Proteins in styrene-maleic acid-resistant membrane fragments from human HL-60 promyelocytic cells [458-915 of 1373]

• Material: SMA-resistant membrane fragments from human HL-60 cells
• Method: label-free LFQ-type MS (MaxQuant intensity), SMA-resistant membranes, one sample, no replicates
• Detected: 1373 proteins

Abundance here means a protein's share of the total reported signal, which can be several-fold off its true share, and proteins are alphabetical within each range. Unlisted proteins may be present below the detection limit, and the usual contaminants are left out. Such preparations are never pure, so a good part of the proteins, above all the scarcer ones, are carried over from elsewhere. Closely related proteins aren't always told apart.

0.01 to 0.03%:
ATP-binding cassette sub-family F member 1 (ABCF1); Alpha/beta hydrolase domain-containing protein 17B (ABHD17B); Acetyl-CoA acetyltransferase, cytosolic (ACAT2); Actin, cytoplasmic 1 (ACTB); Adhesion G protein-coupled receptor E5 (ADGRE5); Adenosine kinase (ADK); Adenosylhomocysteinase (AHCY); Aminoacyl tRNA synthase complex-interacting multifunctional protein 2 (AIMP2).
Acidic leucine-rich nuclear phosphoprotein 32 family member B (ANP32B); Annexin A5 (ANXA5); AP-3 complex subunit beta-1 (AP3B1); Rho guanine nucleotide exchange factor 7 (ARHGEF7); ADP-ribosylation factor-like protein 8B (ARL8B); Actin-related protein 2/3 complex subunit 3 (ARPC3); Actin-related protein 2/3 complex subunit 5 (ARPC5); Acid ceramidase (ASAH1).
ATP synthase peripheral stalk subunit OSCP, mitochondrial (ATP5PO); V-type proton ATPase subunit B, brain isoform (ATP6V1B2); Zinc-alpha-2-glycoprotein (AZGP1); cDNA, FLJ93744, highly similar to Homo sapiens keratin 6E (KRT6E), mRNA (B2R853); Far upstream element-binding protein 1 (B4E0X8); Voltage-dependent calcium channel subunit alpha-2/delta-1 (CACNA2D1); Multifunctional protein CAD (CAD); Chromobox protein homolog 5 (CBX5).
T-complex protein 1 subunit eta (CCT7); T-cell surface glycoprotein CD4 (CD4); Lymphocyte function-associated antigen 3 (CD58); Cyclin-dependent kinase 12 (CDK12); Protein CDV3 homolog (CDV3); Ceramide synthase 2 (CERS2); Coiled-coil-helix-coiled-coil-helix domain-containing protein 2 (CHCHD2/CHCHD2P9); Chromodomain-helicase-DNA-binding protein 4 (CHD4).
Calcium homeostasis endoplasmic reticulum protein (CHERP); Cartilage intermediate layer protein 1 (CILP); Cold-inducible RNA-binding protein (CIRBP); Coatomer subunit beta' (COPB2); Coronin (CORO7-PAM16); Coactosin-like protein (COTL1); Carboxypeptidase A4 (CPA4); Carboxypeptidase M (CPM).
Copine-1 (CPNE1); Cysteine and glycine-rich protein 1 (CSRP1); Cytochrome b-245 light chain (CYBA); Cytochrome c (CYCS); ATP-dependent RNA helicase DDX1 (DDX1); Probable ATP-dependent RNA helicase DDX20 (DDX20); Nucleolar RNA helicase 2 (DDX21); ATP-dependent RNA helicase DDX42 (DDX42).
Probable ATP-dependent RNA helicase DDX46 (DDX46); Protein DEK (DEK); 7-dehydrocholesterol reductase (DHCR7); H/ACA ribonucleoprotein complex subunit DKC1 (DKC1); Mitochondrial import inner membrane translocase subunit TIM14 (DNAJC19); Deoxyribonuclease-1-like 1 (DNASE1L1); Dedicator of cytokinesis protein 2 (DOCK2); Dihydropyrimidinase-related protein 2 (DPYSL2).
Developmentally-regulated GTP-binding protein 1 (DRG1); Delta(3,5)-Delta(2,4)-dienoyl-CoA isomerase, mitochondrial (ECH1); Elongation factor 1-beta (EEF1B2); 116 kDa U5 small nuclear ribonucleoprotein component (EFTUD2); Eukaryotic translation initiation factor 2 subunit 1 (EIF2S1); Eukaryotic translation initiation factor 3 subunit G (EIF3G); Eukaryotic translation initiation factor 3 subunit I (EIF3I); Eukaryotic initiation factor 4A-III (EIF4A3).
ELAV-like protein 1 (ELAVL1); Band 4.1-like protein 1 (EPB41L1); RNA-binding protein EWS (EWSR1); rRNA 2'-O-methyltransferase fibrillarin (FBL); Pre-mRNA 3'-end-processing factor FIP1 (FIP1L1); FK506-binding protein 15 (FKBP15); Peptidyl-prolyl cis-trans isomerase FKBP1A (FKBP1A); Flotillin-2 (FLOT2).
Fascin (FSCN1); Ras GTPase-activating protein-binding protein 1 (G3BP1); Rab GDP dissociation inhibitor beta (GDI2); Gamma-glutamylcyclotransferase (GGCT); GRB10-interacting GYF protein 2 (GIGYF2); Glutamate dehydrogenase 1, mitochondrial (GLUD1/GLUD2); Guanine nucleotide-binding protein G(s) subunit alpha isoforms XLas (GNAS); Golgin subfamily A member 7 (GOLGA7).
Glycogenin-1 (GYG1); Histidine ammonia-lyase (HAL); Histone deacetylase 2 (HDAC2); High mobility group protein HMG-I/HMG-Y (HMGA1); Heterogeneous nuclear ribonucleoprotein A0 (HNRNPA0); Heterogeneous nuclear ribonucleoprotein D-like (HNRNPDL); Heterogeneous nuclear ribonucleoprotein F (HNRNPF); Heterogeneous nuclear ribonucleoprotein H3 (HNRNPH3).
3-hydroxyacyl-CoA dehydrogenase type-2 (HSD17B10); Very-long-chain 3-oxoacyl-CoA reductase (HSD17B12); Serine protease HTRA2, mitochondrial (HTRA2); Isoleucine--tRNA ligase, cytoplasmic (IARS1); Isocitrate dehydrogenase [NADP], mitochondrial (IDH2); Insulin-like growth factor 2 mRNA-binding protein 1 (IGF2BP1); Cation-independent mannose-6-phosphate receptor (IGF2R); Phosphatidylinositol 3,4,5-trisphosphate 5-phosphatase 1 (INPP5D).
Ras GTPase-activating-like protein IQGAP1 (IQGAP1); Integrin alpha-L (ITGAL); Jupiter microtubule associated homolog 2 (JPT2); KH domain-containing, RNA-binding, signal transduction-associated protein 1 (KHDRBS1); La-related protein 1 (LARP1); Protein ERGIC-53 (LMAN1); Vesicular integral-membrane protein VIP36 (LMAN2); Lon protease homolog, mitochondrial (LONP1).
Leucine-rich PPR motif-containing protein, mitochondrial (LRPPRC); Calcium uniporter protein, mitochondrial (MCU); Microsomal glutathione S-transferase 1 (MGST1); Macrophage migration inhibitory factor (MIF); Cytochrome c oxidase subunit 1 (MT-CO1); Metaxin-2 (MTX2); Myosin light polypeptide 6 (MYL6); Unconventional myosin-XVIIIa (MYO18A).
Nucleosome assembly protein 1-like 1 (NAP1L1); F-box only protein 50 (NCCRP1); Natural cytotoxicity triggering receptor 3 ligand 1 (NCR3LG1); NADH dehydrogenase [ubiquinone] 1 alpha subcomplex subunit 11 (NDUFA11); NADH dehydrogenase [ubiquinone] 1 beta subcomplex subunit 1 (NDUFB1); NADH dehydrogenase [ubiquinone] 1 beta subcomplex subunit 11, mitochondrial (NDUFB11); NADH dehydrogenase [ubiquinone] 1 beta subcomplex subunit 5, mitochondrial (NDUFB5); NADH dehydrogenase [ubiquinone] 1 beta subcomplex subunit 9 (NDUFB9).
NADH dehydrogenase [ubiquinone] iron-sulfur protein 4, mitochondrial (NDUFS4); NADH dehydrogenase [ubiquinone] iron-sulfur protein 6, mitochondrial (NDUFS6); NADH dehydrogenase [ubiquinone] iron-sulfur protein 8, mitochondrial (NDUFS8); NADH dehydrogenase [ubiquinone] flavoprotein 2, mitochondrial (NDUFV2); Nucleoside diphosphate kinase A (NME1); Nucleolar protein 56 (NOP56); Nuclear migration protein nudC (NUDC); Cleavage and polyadenylation specificity factor subunit 5 (NUDT21).
Nuclear pore membrane glycoprotein 210 (NUP210); Oxysterol-binding protein-related protein 8 (OSBPL8); Polyadenylate-binding protein 2 (PABPN1); RNA polymerase II-associated factor 1 homolog (PAF1); 28 kDa heat- and acid-stable phosphoprotein (PDAP1); Programmed cell death 6-interacting protein (PDCD6IP); Protein disulfide-isomerase A6 (PDIA6); Phosphatidylethanolamine-binding protein 1 (PEBP1).
Polymeric immunoglobulin receptor (PIGR); Urokinase-type plasminogen activator (PLAU); Pleckstrin (PLEK); Proteolipid protein 2 (PLP2); Pinin (PNN); Purine nucleoside phosphorylase (PNP); Protein POF1B (POF1B); Serine/threonine-protein phosphatase PP1-alpha catalytic subunit (PPP1CA).
Prolargin (PRELP); Protein arginine N-methyltransferase 1 (PRMT1); Pre-mRNA-processing factor 40 homolog A (PRPF40A); Pre-mRNA-processing-splicing factor 8 (PRPF8); Proteasome subunit alpha type-3 (PSMA3); Proteasome subunit alpha type-5 (PSMA5); Proteasome subunit beta type-3 (PSMB3); Proteasome subunit beta type-5 (PSMB5).
Proteasome subunit beta type-6 (PSMB6); 26S proteasome regulatory subunit 7 (PSMC2); 26S proteasome regulatory subunit 6A (PSMC3); 26S proteasome regulatory subunit 8 (PSMC5); 26S proteasome regulatory subunit 10B (PSMC6); 26S proteasome non-ATPase regulatory subunit 3 (PSMD3); Paraspeckle component 1 (PSPC1); Prothymosin alpha (PTMA).
Ras-related protein Rab-11B (RAB11B/RAB11A); Ras-related protein Rab-14 (RAB14); Ras-related protein Rab-21 (RAB21); Ras-related protein Rab-5C (RAB5C); Ras-related protein Rap-1b (RAP1B/RAP1BL); Ras-related protein Rap-2a (RAP2A); Arginine--tRNA ligase, cytoplasmic (RARS1); Ras GTPase-activating protein 2 (RASA2).
RNA-binding protein 8A (RBM8A); Rho-related GTP-binding protein RhoG (RHOG); Required for meiotic nuclear division protein 1 homolog (RMND1); Large ribosomal subunit protein uL13 (RPL13A); Large ribosomal subunit protein eL20 (RPL18A); Large ribosomal subunit protein eL21 (RPL21); Large ribosomal subunit protein uL15 (RPL27A); Large ribosomal subunit protein eL28 (RPL28).
Large ribosomal subunit protein eL32 (RPL32); Large ribosomal subunit protein eL34 (RPL34); Large ribosomal subunit protein eL36 (RPL36); Large ribosomal subunit protein eL38 (RPL38); Small ribosomal subunit protein uS8 (RPS15A); Small ribosomal subunit protein eS17 (RPS17); Small ribosomal subunit protein eS19 (RPS19); Small ribosomal subunit protein eS24 (RPS24).
Small ribosomal subunit protein eS27 (RPS27); Small ribosomal subunit protein uS7 (RPS5); Reticulon-4 receptor (RTN4R); Secretory carrier-associated membrane protein 1 (SCAMP1); Semenogelin-1 (SEMG1); Septin-6 (SEPTIN6); Serine incorporator 1 (SERINC1); Splicing factor 1 (SF1).
Splicing factor 3B subunit 1 (SF3B1); 14-3-3 protein sigma (SFN); Sideroflexin-1 (SFXN1); SH3 domain-containing kinase-binding protein 1 (SH3KBP1); Neutral amino acid transporter B(0) (SLC1A5); ADP/ATP translocase 1 (SLC25A4); Solute carrier family 2, facilitated glucose transporter member 3 (SLC2A3/SLC2A14); Amino acid transporter heavy chain SLC3A2 (SLC3A2).
SRA stem-loop-interacting RNA-binding protein, mitochondrial (SLIRP); Structural maintenance of chromosomes protein 3 (SMC3); Small nuclear ribonucleoprotein Sm D1 (SNRPD1); Small nuclear ribonucleoprotein E (SNRPE); Small nuclear ribonucleoprotein G (SNRPG/SNRPGP15); SNW domain-containing protein 1 (SNW1); Sorbitol dehydrogenase (SORD); Spectrin alpha chain, non-erythrocytic 1 (SPTAN1).
Serine/arginine repetitive matrix protein 1 (SRRM1); Serine/arginine-rich splicing factor 11 (SRSF11); Translocon-associated protein subunit delta (SSR4); Hsc70-interacting protein (ST13/ST13P5); Stimulator of interferon genes protein (STING1); Serine/threonine-protein kinase 10 (STK10); Dolichyl-diphosphooligosaccharide--protein glycosyltransferase subunit STT3A (STT3A); Small ubiquitin-related modifier 2 (SUMO2).
Transaldolase (TALDO1); Transcription elongation regulator 1 (TCERG1); Transmembrane 7 superfamily member 3 (TM7SF3); Transmembrane emp24 domain-containing protein 10 (TMED10); Voltage-gated monoatomic cation channel TMEM109 (TMEM109); Thymosin beta-4 (TMSB4X); DNA topoisomerase 1 (TOP1); Torsin-1A-interacting protein 1 (TOR1AIP1).
Tropomyosin alpha-4 chain (TPM4); Tripeptidyl-peptidase 1 (TPP1); Transformer-2 protein homolog alpha (TRA2A); Titin (TTN); Tubulin alpha-4A chain (TUBA4A); Twinfilin-2 (TWF2); Thioredoxin domain-containing protein 5 (TXNDC5); Protein unc-13 homolog D (UNC13D).
Cytochrome b-c1 complex subunit Rieske, mitochondrial (UQCRFS1/UQCRFS1P1); Vesicle-associated membrane protein-associated protein A (VAPA); Vasodilator-stimulated phosphoprotein (VASP); Synaptic vesicle membrane protein VAT-1 homolog (VAT1); Vacuolar protein sorting-associated protein 35 (VPS35); ATP-dependent zinc metalloprotease YME1L1 (YME1L1); 14-3-3 protein beta/alpha (YWHAB); Zinc finger Ran-binding domain-containing protein 2 (ZRANB2).

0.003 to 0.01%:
IGH c3867_heavy_IGHV3-7_IGHD3-10_IGHJ6 (A0A7S5C533); ATP-binding cassette sub-family B member 10, mitochondrial (ABCB10); Apoptotic chromatin condensation inducer in the nucleus (ACIN1); Disintegrin and metalloproteinase domain-containing protein 10 (ADAM10); Disintegrin and metalloproteinase domain-containing protein 9 (ADAM9); Activator of 90 kDa heat shock protein ATPase homolog 1 (AHSA1); Delta-1-pyrroline-5-carboxylate synthase (ALDH18A1); Acidic leucine-rich nuclear phosphoprotein 32 family member A (ANP32A); AP-2 complex subunit beta (AP2B1).
ADP-ribosylation factor 4 (ARF4); Arginine and glutamate-rich protein 1 (ARGLU1); Rho guanine nucleotide exchange factor 2 (ARHGEF2); Plasma membrane calcium-transporting ATPase 4 (ATP2B4); ATP synthase F(1) complex subunit gamma, mitochondrial (ATP5F1C); ATP synthase F(0) complex subunit g, mitochondrial (ATP5MG); ATP synthase peripheral stalk subunit b, mitochondrial (ATP5PB); V-type proton ATPase subunit S1 (ATP6AP1); V-type proton ATPase subunit d 1 (ATP6V0D1).
V-type proton ATPase subunit H (ATP6V1H); Beta-2-microglobulin (B2M); Coronin (B3KN06); Glucose-6-phosphate isomerase (B4DVJ0); BRCA2 and CDKN1A-interacting protein (BCCIP); Mitotic checkpoint protein BUB3 (BUB3); Complement component 1 Q subcomponent-binding protein, mitochondrial (C1QBP); Calpain-1 catalytic subunit (CAPN1); Cell division cycle and apoptosis regulator protein 1 (CCAR1).
Coiled-coil domain-containing protein 124 (CCDC124); Cyclin-Y (CCNY); T-complex protein 1 subunit delta (CCT4); Creatine kinase S-type, mitochondrial (CKMT2); Cytosolic non-specific dipeptidase (CNDP2); Procollagen galactosyltransferase 1 (COLGALT1); Coatomer subunit beta (COPB1); Coatomer subunit gamma-1 (COPG1); Cleavage and polyadenylation specificity factor subunit 7 (CPSF7).
EF-hand calcium-binding domain-containing protein 4B (CRACR2A); Protein CREG1 (CREG1); Citrate synthase, mitochondrial (CS); Cold shock domain-containing protein E1 (CSDE1); Spliceosome-associated protein CWC15 homolog (CWC15); Dolichyl-diphosphooligosaccharide--protein glycosyltransferase subunit DAD1 (DAD1); DAZ-associated protein 1 (DAZAP1); Probable ATP-dependent RNA helicase DDX6 (DDX6); Derlin-1 (DERL1).
Derlin-2 (DERL2); ATP-dependent RNA helicase DHX30 (DHX30); Protein diaphanous homolog 1 (DIAPH1); DnaJ homolog subfamily A member 2 (DNAJA2); DnaJ homolog subfamily B member 11 (DNAJB11); DnaJ homolog subfamily C member 8 (DNAJC8); Dynamin-2 (DNM2); Dynein light chain 1, cytoplasmic (DYNLL1); Eukaryotic translation elongation factor 1 epsilon-1 (EEF1E1).
Eukaryotic translation initiation factor 1A, X-chromosomal (EIF1AX/EIF1AY); Eukaryotic translation initiation factor 2 subunit 2 (EIF2S2); Eukaryotic translation initiation factor 3 subunit A (EIF3A); Eukaryotic translation initiation factor 3 subunit H (EIF3H); Eukaryotic translation initiation factor 3 subunit L (EIF3L); Very long chain fatty acid elongase 5 (ELOVL5); Enhancer of rudimentary homolog (ERH); Phenylalanine--tRNA ligase alpha subunit (FARSA); Ubiquitin-like FUBI-ribosomal protein eS30 fusion protein (FAU).
Flap endonuclease 1 (FEN1); Fumarate hydratase, mitochondrial (FH); Peptidyl-prolyl cis-trans isomerase FKBP3 (FKBP3); Peptidyl-prolyl cis-trans isomerase FKBP5 (FKBP5); Glycine--tRNA ligase (GARS1); Gem-associated protein 5 (GEMIN5); Gamma-glutamyl hydrolase (GGH); Glycerol kinase 2 (GK2); Glia maturation factor beta (GMFB).
Guanine nucleotide-binding protein subunit alpha-15 (GNA15); Guanine nucleotide-binding protein G(i) subunit alpha-1 (GNAI1); Guanine nucleotide-binding protein G(q) subunit alpha (GNAQ); Guanine nucleotide-binding protein subunit beta-4 (GNB4); Eukaryotic peptide chain release factor GTP-binding subunit ERF3A (GSPT1); General transcription factor IIF subunit 1 (GTF2F1); Histone H2A type 2-B (H2AC21); Hydroxyacyl-coenzyme A dehydrogenase, mitochondrial (HADH); Hepatoma-derived growth factor-related protein 2 (HDGFL2).
Vigilin (HDLBP); HLA class I histocompatibility antigen, B alpha chain (HLA-B); Non-histone chromosomal protein HMG-17 (HMGN2); Heterochromatin protein 1-binding protein 3 (HP1BP3); Hypoxanthine-guanine phosphoribosyltransferase (HPRT1); Estradiol 17-beta-dehydrogenase 11 (HSD17B11); Heat shock 70 kDa protein 4 (HSPA4); Interferon-induced transmembrane protein 1 (IFITM1); Integrin beta-1 (ITGB1).
Immunoglobulin J chain (JCHAIN); Lysine--tRNA ligase (KARS1); Histone-lysine N-methyltransferase 2C (KMT2C); RNA polymerase-associated protein LEO1 (LEO1); Leucine-rich repeat flightless-interacting protein 1 (LRRFIP1); Protein LSM12 (LSM12); Lymphocyte-specific protein 1 (LSP1); Luc7-like protein 3 (LUC7L3); Protein mago nashi homolog 2 (MAGOHB).
Lysosomal alpha-mannosidase (MAN2B1); Malate dehydrogenase, cytoplasmic (MDH1); Methionine aminopeptidase 2 (METAP2); Glutathione S-transferase 3, mitochondrial (MGST3); Malectin (MLEC); Membrane-spanning 4-domains subfamily A member 3 (MS4A3); NADH-ubiquinone oxidoreductase chain 5 (MT-ND5); Myosin-11 (MYH11); Nascent polypeptide-associated complex subunit alpha, muscle-specific form (NACA).
NADH dehydrogenase [ubiquinone] 1 alpha subcomplex subunit 2 (NDUFA2); NADH dehydrogenase [ubiquinone] 1 beta subcomplex subunit 6 (NDUFB6); NADH dehydrogenase [ubiquinone] 1 beta subcomplex subunit 8, mitochondrial (NDUFB8); Na(+)/H(+) exchange regulatory cofactor NHE-RF1 (NHERF1); Neuroplastin (NPTN); GTPase NRas (NRAS); Vesicle-fusing ATPase (NSF); OCIA domain-containing protein 2 (OCIAD2); Mimecan (OGN).
Obg-like ATPase 1 (OLA1); Serine/threonine-protein kinase PAK 2 (PAK2); Pericentriolar material 1 protein (PCM1); ATP-dependent 6-phosphofructokinase, liver type (PFKL); Type 1 phosphatidylinositol 4,5-bisphosphate 4-phosphatase (PIP4P1); Protein phosphatase 1G (PPM1G); Polyglutamine-binding protein 1 (PQBP1); Glucosidase 2 subunit beta (PRKCSH); Protein arginine N-methyltransferase 5 (PRMT5).
Ribose-phosphate pyrophosphokinase 1 (PRPS1); PC4 and SFRS1-interacting protein (PSIP1); Proteasome subunit beta type-7 (PSMB7); 26S proteasome regulatory subunit 4 (PSMC1); 26S proteasome regulatory subunit 6B (PSMC4); 26S proteasome non-ATPase regulatory subunit 1 (PSMD1); 26S proteasome non-ATPase regulatory subunit 12 (PSMD12); 26S proteasome non-ATPase regulatory subunit 14 (PSMD14); 26S proteasome non-ATPase regulatory subunit 2 (PSMD2).
26S proteasome non-ATPase regulatory subunit 6 (PSMD6); Poly(U)-binding-splicing factor PUF60 (PUF60); Glutamine--tRNA ligase (QARS1); Ras-related protein Rab-10 (RAB10); Ras-related protein Rab-2A (RAB2A); Ras-related protein Rab-8A (RAB8A); Ras-related C3 botulinum toxin substrate 1 (RAC1); Ras-related protein Ral-A (RALA); Ran-specific GTPase-activating protein (RANBP1).
REST corepressor 1 (RCOR1); Rho-associated protein kinase 1 (ROCK1); Large ribosomal subunit protein uL14 (RPL23); Large ribosomal subunit protein eL24 (RPL24); Large ribosomal subunit protein eL43 (RPL37A); Large ribosomal subunit protein P1 (RPLP1); RNA-splicing ligase RtcB homolog (RTCB); Protein S100-A11 (S100A11); Small COPII coat GTPase SAR1A (SAR1A).
SAP domain-containing ribonucleoprotein (SARNP); Spliceosome associated factor 3, U4/U6 recycling protein (SART3); Stearoyl-CoA desaturase (SCD); Succinate dehydrogenase [ubiquinone] flavoprotein subunit, mitochondrial (SDHA); Translocation protein SEC63 homolog (SEC63); Septin-9 (SEPTIN9); Serpin A12 (SERPINA12); Splicing factor 3B subunit 4 (SF3B4); Splicing factor 3B subunit 6 (SF3B6).
Sideroflexin-3 (SFXN3); Monocarboxylate transporter 4 (SLC16A3); Mitochondrial dicarboxylate carrier (SLC25A10); Sodium bicarbonate cotransporter 3 (SLC4A7); Large neutral amino acids transporter small subunit 1 (SLC7A5); SWI/SNF-related matrix-associated actin-dependent regulator of chromatin subfamily A member 5 (SMARCA5); SWI/SNF complex subunit SMARCC1 (SMARCC1); Survival motor neuron protein (SMN1); Small nuclear ribonucleoprotein-associated proteins B and B' (SNRPB/SNRPN).
U1 small nuclear ribonucleoprotein C (SNRPC); Small nuclear ribonucleoprotein F (SNRPF); NHP2-like protein 1 (SNU13); Sortilin-related receptor (SORL1); Leukosialin (SPN); Protein spinster homolog 1 (SPNS1); Spermidine synthase (SRM); Signal recognition particle 14 kDa protein (SRP14); Signal recognition particle subunit SRP72 (SRP72).
Signal recognition particle 9 kDa protein (SRP9); Signal recognition particle receptor subunit alpha (SRPRA); Signal recognition particle receptor subunit beta (SRPRB); Translocon-associated protein subunit alpha (SSR1); Stathmin (STMN1); Stathmin-2 (STMN2); Syntaxin-12 (STX12); Nesprin-1 (SYNE1); Synaptophysin-like protein 1 (SYPL1).
TATA-binding protein-associated factor 2N (TAF15); TAR DNA-binding protein 43 (TARDBP); Very-long-chain enoyl-CoA reductase (TECR); Mitochondrial import inner membrane translocase subunit TIM50 (TIMM50); Talin-1 (TLN1); Transmembrane emp24 domain-containing protein 9 (TMED9); Transmembrane protein 106B (TMEM106B); Transmembrane protein 14C (TMEM14C); Cell cycle control protein 50A (TMEM30A).
Mitochondrial import receptor subunit TOM22 homolog (TOMM22); Mitochondrial import receptor subunit TOM40 homolog (TOMM40); Heat shock protein 75 kDa, mitochondrial (TRAP1); TRIM25; Alpha-taxilin (TXLNA); Thioredoxin-like protein 1 (TXNL1); Ubiquitin-like modifier-activating enzyme 1 (UBA1); SUMO-activating enzyme subunit 2 (UBA2); Ubiquitin-conjugating enzyme E2 D3 (UBE2D3).
Ubiquitin-conjugating enzyme E2 L3 (UBE2L3); Nucleolar transcription factor 1 (UBTF); Tryptophan--tRNA ligase, cytoplasmic (WARS1); Actin nucleation-promoting factor WAS (WAS); WD repeat-containing protein 1 (WDR1); Methylosome protein WDR77 (WDR77); WAS/WASL-interacting protein family member 1 (WIPF1); Y-box-binding protein 1 (YBX1); 14-3-3 protein theta (YWHAQ).
BUB3-interacting and GLEBS motif-containing protein ZNF207 (ZNF207); Zinc finger ZZ-type and EF-hand domain-containing protein 1 (ZZEF1).